Metabolites in untreated Plasmodium falciparum 3D7 trophozoite-infected human red blood cells

Trophozoite-stage Plasmodium falciparum 3D7 parasites inside human red blood cells were enriched on a magnetic column and extracted in cold methanol without drug exposure. Metabolites were measured by reversed-phase liquid chromatography–mass spectrometry in negative ion mode. The extract contains both host red cell and parasite metabolites.

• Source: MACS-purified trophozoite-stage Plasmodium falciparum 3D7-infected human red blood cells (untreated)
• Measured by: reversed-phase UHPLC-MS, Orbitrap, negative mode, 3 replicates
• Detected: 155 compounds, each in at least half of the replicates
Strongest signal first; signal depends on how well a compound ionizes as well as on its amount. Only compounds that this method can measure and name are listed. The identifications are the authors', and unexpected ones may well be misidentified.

| Rank | Compound |
| --- | --- |
| 1 | Glutamic acid |
| 2 | dGTP or ATP |
| 3 | Leucine |
| 4 | Cytidine |
| 5 | Isoleucine |
| 6 | Hexose |
| 7 | Glutamine |
| 8 | Glutathione disulfide |
| 9 | UTP |
| 10 | 3-Phosphoglyceric acid |
| 11 | Hypoxanthine |
| 12 | Glucose 1-phosphate |
| 13 | NAD+ |
| 14 | Valine |
| 15 | Phenylalanine |
| 16 | Tyrosine |
| 17 | Glycerol 3-phosphate |
| 18 | Pro-Asp |
| 19 | Malic acid |
| 20 | Methionine |
| 21 | Fructose 1,6-bisphosphate |
| 22 | GTP |
| 23 | dGDP or ADP |
| 24 | Asparagine |
| 25 | Proline |
| 26 | CTP |
| 27 | Gluconic acid |
| 28 | UDP-glucose |
| 29 | GABA |
| 30 | NADP+ |
| 31 | IMP |
| 32 | CDP-ethanolamine |
| 33 | N-Carbamoylaspartic acid |
| 34 | Phosphoenolpyruvic acid |
| 35 | Serine |
| 36 | Hydroxyproline or Aminolevulinic acid |
| 37 | 4-Phosphopantothenic acid |
| 38 | Threonine or Homoserine |
| 39 | UDP-N-acetylglucosamine |
| 40 | Arginine |
| 41 | Histidine |
| 42 | 6-Phosphogluconic acid |
| 43 | 2-Oxoglutaric acid |
| 44 | Pipecolic acid |
| 45 | UMP |
| 46 | Ribose |
| 47 | Citramalic acid |
| 48 | Tryptophan |
| 49 | Pro-Glu |
| 50 | Pyridoxine |
| 51 | PRPP |
| 52 | Nicotinic acid mononucleotide |
| 53 | dTTP |
| 54 | UDP |
| 55 | Gluconolactone |
| 56 | Inosine |
| 57 | Lysine |
| 58 | Asp-Leu-His |
| 59 | NADH |
| 60 | Sedoheptulose 1-phosphate or Sedoheptulose 7-phosphate |
| 61 | myo-Inositol |
| 62 | Ornithine |
| 63 | GDP |
| 64 | dGMP or AMP |
| 65 | Ribose 5-phosphate |
| 66 | Alanine or Sarcosine |
| 67 | dATP |
| 68 | Sedoheptulose 1,7-bisphosphate |
| 69 | Thiamine |
| 70 | Ribose phosphate |
| 71 | dCTP |
| 72 | GMP |
| 73 | 2-Dehydrogluconic acid |
| 74 | Guanine |
| 75 | Fumaric acid |
| 76 | Decanoyl-CoA |
| 77 | XMP |
| 78 | Glutathione |
| 79 | Val-Asp |
| 80 | Dihydroorotic acid |
| 81 | Ser-Asp |
| 82 | NMN |
| 83 | N-Acetylalanine |
| 84 | ADP-glucose |
| 85 | Dihydroxyacetone phosphate |
| 86 | Phosphoserine |
| 87 | 4-Pyridoxic acid |
| 88 | CMP |
| 89 | Acetyl-CoA |
| 90 | CDP |
| 91 | Pro-Glu-Glu |
| 92 | UDP-glucuronic acid |
| 93 | FAD |
| 94 | Asp-Leu-Ser |
| 95 | Folic acid |
| 96 | Octulose bisphosphate |
| 97 | Pro-Val-Asn-Phe |
| 98 | NADPH |
| 99 | N-Acetylornithine |
| 100 | Cystine |
| 101 | N-Acetylglutamic acid |
| 102 | Acetyllysine |
| 103 | Thymidine |
| 104 | His-Val-Asp-Asp |
| 105 | Nicotinic acid |
| 106 | Orotic acid |
| 107 | CDP-choline |
| 108 | Deoxyribose phosphate |
| 109 | Pyrophosphate |
| 110 | Pro-Glu-Glu-Lys |
| 111 | dTDP |
| 112 | Deoxyadenosine |
| 113 | Pro-Thr-Thr |
| 114 | Ribulose 5-phosphate |
| 115 | Argininosuccinic acid |
| 116 | Carnitine |
| 117 | IDP |
| 118 | Biotin |
| 119 | Cystathionine |
| 120 | Octulose phosphate |
| 121 | Xanthurenic acid |
| 122 | S-Adenosylhomocysteine |
| 123 | Ser-Asp-Leu |
| 124 | Erythrose 4-phosphate |
| 125 | Uridine |
| 126 | Glucosamine 1-phosphate or Glucosamine 6-phosphate |
| 127 | Thiamine pyrophosphate |
| 128 | dCDP |
| 129 | Succinyl-CoA or Methylmalonyl-CoA |
| 130 | dCMP |
| 131 | Kynurenine |
| 132 | Asp-Ala-Leu |
| 133 | N-Acetylglucosamine |
| 134 | Leu-Asp |
| 135 | Xanthine |
| 136 | CoA |
| 137 | Deoxyuridine |
| 138 | Myristoyl-CoA |
| 139 | Riboflavin |
| 140 | N-Acetylglucosamine 1-phosphate or N-Acetylglucosamine 6-phosphate |
| 141 | 4-Phosphopantetheine |
| 142 | 1-Methyladenosine |
| 143 | Hexose phosphate |
| 144 | 5'-Methylthioadenosine |
| 145 | cGMP |
| 146 | N-Acetylglutamine |
| 147 | Octanoyl-CoA |
| 148 | Deoxyguanosine |
| 149 | Tetrahydrobiopterin |
| 150 | Guanosine |
| 151 | cCMP |
| 152 | Xanthosine |
| 153 | Glu-Val |
| 154 | Cysteine |
| 155 | S-Adenosylmethionine |

Glutamic acid dominates, followed by nucleotides such as ATP or dGTP and by branched-chain amino acids that the parasite obtains largely from host haemoglobin and the medium. Hypoxanthine, the purine the parasite salvages because it cannot make purines itself, is also prominent.